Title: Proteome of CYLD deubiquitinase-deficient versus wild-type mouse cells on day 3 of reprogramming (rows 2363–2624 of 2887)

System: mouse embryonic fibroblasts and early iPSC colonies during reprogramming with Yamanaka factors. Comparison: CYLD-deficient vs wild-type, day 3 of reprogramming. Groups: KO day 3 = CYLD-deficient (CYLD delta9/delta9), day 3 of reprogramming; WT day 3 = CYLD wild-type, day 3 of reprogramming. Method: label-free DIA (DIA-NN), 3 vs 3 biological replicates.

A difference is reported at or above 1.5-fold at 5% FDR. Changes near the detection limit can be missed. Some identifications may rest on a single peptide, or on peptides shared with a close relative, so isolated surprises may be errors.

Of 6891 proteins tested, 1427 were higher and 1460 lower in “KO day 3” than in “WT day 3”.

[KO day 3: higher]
Gene name	Fold change	q
Dnajc10	1.6-fold	0.0003
Llph	1.6-fold	0.02
Glce	1.6-fold	0.0004
Dapk1	1.6-fold	0.001
Itpr3	1.6-fold	0.002
Mrps35	1.6-fold	0.0007
Ero1a	1.6-fold	0.001
Ugt1a6b	1.6-fold	0.007
Ttc13	1.6-fold	0.002
Nup205	1.6-fold	0.0004
Scfd2	1.6-fold	0.008
Sun1	1.6-fold	0.002
Noc3l	1.6-fold	0.0004
Samm50	1.6-fold	0.001
Ikzf5	1.6-fold	0.006
Hspa13	1.6-fold	0.004
Rbm45	1.6-fold	0.002
Taf4b	1.6-fold	0.01
Dap3	1.6-fold	0.0008
Gnai1/Gnai2	1.6-fold	0.006
Uqcc4	1.6-fold	0.02
Clpp	1.6-fold	0.0007
Parp12	1.6-fold	0.03
Me2	1.6-fold	0.0003
Cacna2d1	1.6-fold	0.004
Pcdhgc3	1.6-fold	0.003
Rab31	1.6-fold	0.0004
Mrpl2	1.6-fold	0.004
Pdcd11	1.6-fold	0.0003
Bcap29	1.6-fold	0.02
Dhrs1	1.6-fold	0.002
Creld2	1.6-fold	0.003
Alg1	1.6-fold	0.003
Itgb5	1.6-fold	0.003
Mrps21	1.6-fold	0.006
Cpd	1.6-fold	0.003
Coa6	1.6-fold	0.008
Pi4k2a	1.6-fold	0.006
Slc12a6/Slc12a4	1.6-fold	0.002
Stx6	1.6-fold	0.03
Tbp	1.6-fold	0.004
Actb/Actg1	1.6-fold	0.0007
Emd	1.6-fold	0.0005
Rpusd3	1.6-fold	0.0007
Fkbp14	1.6-fold	0.03
Stx18	1.6-fold	0.003
Senp7	1.6-fold	0.008
Fam241a	1.6-fold	0.05
Rnps1	1.6-fold	0.002
Vdac1	1.6-fold	0.0008
Rsl1d1	1.6-fold	0.0006
Lrrc59	1.6-fold	0.004
Nol11	1.6-fold	0.0007
Sulf2	1.6-fold	0.03
Ptcd3	1.6-fold	0.0007
Emc3	1.6-fold	0.004
Gpr155	1.6-fold	0.007
Afg1l	1.6-fold	0.02
Dld	1.6-fold	0.0005
Mbd3/Mbd2	1.6-fold	0.001
Emc7	1.6-fold	0.004
Mrps15	1.6-fold	0.002
Mrm2	1.6-fold	0.03
Mak16	1.6-fold	0.01
Acaa1a	1.6-fold	0.01
Mcl1	1.6-fold	0.0006
Rrp15	1.6-fold	0.002
Mvp	1.6-fold	0.01
Gpx7	1.6-fold	0.008
Gcnt1	1.6-fold	0.04
Polr1g	1.6-fold	0.002
Slc27a4	1.6-fold	0.01
Timm17a	1.6-fold	0.002
Galnt7	1.6-fold	0.0004
Dhrs13	1.6-fold	0.004
Ddx52	1.6-fold	0.002
Fundc2	1.6-fold	0.007
Ccdc47	1.6-fold	0.0006
Znf687	1.6-fold	0.01
Tmem63a	1.6-fold	0.02
Tp53bp1	1.6-fold	0.006
Brix1	1.6-fold	0.001
Aebp1	1.6-fold	0.03
Rbm28	1.6-fold	0.0005
Mrps30	1.6-fold	0.0005
Idh3a	1.6-fold	0.004
Clptm1l	1.6-fold	0.02
Lgals8	1.6-fold	0.007
Trap1	1.6-fold	0.001
Cdc26	1.6-fold	0.01
2310061I04Rik	1.6-fold	0.002
Klhl7	1.6-fold	0.008
Slc31a1	1.6-fold	0.03
Slf2	1.6-fold	0.02
Cald1	1.6-fold	0.002
Vapa	1.6-fold	0.0007
Hexa	1.6-fold	0.01
Tmem30a	1.6-fold	0.001
Gtf3c2	1.6-fold	0.002
Il1rap	1.6-fold	0.02
Noc2l	1.6-fold	0.0004
Dnajc1	1.6-fold	0.003
Fndc3b	1.6-fold	0.003
Hibch	1.6-fold	0.002
Uhrf2/Uhrf1	1.6-fold	0.001
Wdr36	1.6-fold	0.0004
Vti1b	1.6-fold	0.001
Arsb	1.6-fold	0.02
Fam185a	1.6-fold	0.002
Mrps22	1.6-fold	0.0006
Maob	1.6-fold	0.008
Tmem9b	1.6-fold	0.008
Ptprm	1.6-fold	0.01
B4galt5	1.6-fold	0.02
Znf106	1.6-fold	0.001
Hint2	1.6-fold	0.003
Praf2	1.6-fold	0.03
Myef2	1.6-fold	0.0007
Minpp1	1.6-fold	0.001
Echdc2	1.6-fold	0.0006
Podxl	1.6-fold	0.02
Rab10	1.6-fold	0.0005
Fndc3a	1.6-fold	0.02
Tfrc	1.6-fold	0.006
Tmem59	1.6-fold	0.03
Atad1	1.6-fold	0.002
Mrpl24	1.6-fold	0.0007
Rrs1	1.6-fold	0.0006
Srpra	1.6-fold	0.0007
Aifm1	1.6-fold	0.002
Gnai2	1.6-fold	0.001

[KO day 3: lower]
Gene	Fold change	q
Smg1	1.6-fold	0.002
Psma3	1.6-fold	0.0005
Dph5	1.6-fold	0.008
Tomm34	1.6-fold	0.0005
Tagln	1.6-fold	0.0006
Relch	1.6-fold	0.0007
Ube2f	1.6-fold	0.004
Mvd	1.6-fold	0.02
Dyrk1a	1.6-fold	0.008
Ecpas	1.6-fold	0.0003
Ccdc124	1.6-fold	0.0007
Mapkapk3	1.6-fold	0.01
Pdcd2	1.6-fold	0.01
Pclaf	1.6-fold	0.002
Rpl8	1.6-fold	0.002
Rbbp9	1.6-fold	0.0007
Nudt5	1.6-fold	0.0009
Clip1	1.6-fold	0.001
Calm1/Calm2/Calm3	1.6-fold	0.05
Arhgef18	1.6-fold	0.0009
Ptpn2	1.6-fold	0.001
Rpl38	1.6-fold	0.009
Ttf2	1.6-fold	0.01
Epcam	1.6-fold	0.005
Psma4	1.6-fold	0.0006
Nelfe	1.6-fold	0.002
Nubp2	1.6-fold	0.0005
Map4k3	1.6-fold	0.02
Psmb7	1.6-fold	0.0009
Naa35	1.6-fold	0.0009
Wdr77	1.6-fold	0.002
Gli3	1.6-fold	0.02
Fscn1	1.6-fold	0.0004
Kmt2d	1.6-fold	0.004
Pja1/Pja2	1.6-fold	0.003
Ubr1	1.6-fold	0.002
Dync1li2	1.6-fold	0.0009
Wbp2	1.6-fold	0.001
Impact	1.6-fold	0.001
Ercc6	1.6-fold	0.02
Sh3kbp1	1.6-fold	0.0008
Ubr2	1.6-fold	0.0004
Atg5	1.6-fold	0.01
Septin6	1.6-fold	0.002
Znf622	1.6-fold	0.0009
Eef2k	1.6-fold	0.0006
Eefsec	1.6-fold	0.001
Mink1	1.6-fold	0.002
Spats2	1.6-fold	0.001
Phgdh	1.6-fold	0.005
Mapk3	1.6-fold	0.0003
Cul7	1.6-fold	0.003
Sh3gl1	1.6-fold	0.001
Gnpnat1	1.6-fold	0.0005
Ankrd52	1.6-fold	0.002
Nmt2	1.6-fold	0.004
Impdh2	1.6-fold	0.0009
Vcl	1.6-fold	0.001
Ipo9	1.6-fold	0.001
Eif4g2	1.6-fold	0.0009
Sbno1	1.6-fold	0.003
Ndrg3	1.6-fold	0.001
Tango6	1.6-fold	0.004
Zfp36l2	1.6-fold	0.0005
Birc6	1.6-fold	0.001
Chek2	1.6-fold	0.003
Mcts1	1.6-fold	0.001
Ptar1	1.6-fold	0.003
Psmd10	1.6-fold	0.002
Anln	1.6-fold	0.007
Pdlim1	1.6-fold	0.004
Rabl6	1.6-fold	0.002
Washc1	1.6-fold	0.009
Dync1li1	1.6-fold	0.0005
Nmral1	1.6-fold	0.005
Pkn2	1.6-fold	0.001
Ppip5k2	1.6-fold	0.001
Hectd1	1.6-fold	0.0007
Prkag1	1.6-fold	0.04
Uap1	1.6-fold	0.004
Tom1l2	1.6-fold	0.03
Stard13	1.6-fold	0.01
Tfg	1.6-fold	0.003
Otud6b	1.6-fold	0.007
Pfkp	1.6-fold	0.001
Galk2	1.6-fold	0.005
Rps21	1.6-fold	0.003
Rtf1	1.6-fold	0.001
Shmt1	1.6-fold	0.04
Lancl1	1.6-fold	0.002
Nmt1	1.6-fold	0.001
Otulin	1.6-fold	0.01
Khdc4	1.6-fold	0.004
Rplp0	1.6-fold	0.008
Rsrc2	1.6-fold	0.005
Pkn1	1.6-fold	0.003
Vps13d	1.6-fold	0.003
Dstn	1.6-fold	0.001
Uba5	1.6-fold	0.007
Phactr4	1.6-fold	0.002
Vps53	1.6-fold	0.002
Tdp2	1.6-fold	0.03
Smap2	1.6-fold	0.01
Gmfb	1.6-fold	0.002
Atxn2l	1.6-fold	0.002
Etv3	1.6-fold	0.02
Tnpo1	1.6-fold	0.003
Mreg	1.6-fold	0.02
Hectd4	1.6-fold	0.0009
Elac2	1.6-fold	0.002
Dnm1/Dnm2	1.6-fold	0.003
Usp25	1.6-fold	0.03
Dhfr	1.6-fold	0.005
Wdr91	1.6-fold	0.002
Eif3h	1.6-fold	0.004
Eef1b	1.6-fold	0.05
Dnajc7	1.6-fold	0.002
Sesn1	1.6-fold	0.02
Nudcd2	1.6-fold	0.002
Rin3	1.6-fold	0.02
Ca13	1.6-fold	0.003
Aven	1.6-fold	0.006
Gnpda1	1.6-fold	0.002
Arpp19	1.6-fold	0.008
Capg	1.6-fold	0.001
Ncaph2	1.6-fold	0.01
Stau2	1.6-fold	0.03
Ranbp3	1.6-fold	0.0005
Vps4b	1.6-fold	0.001
Midn	1.6-fold	0.04
Arhgef10	1.6-fold	0.04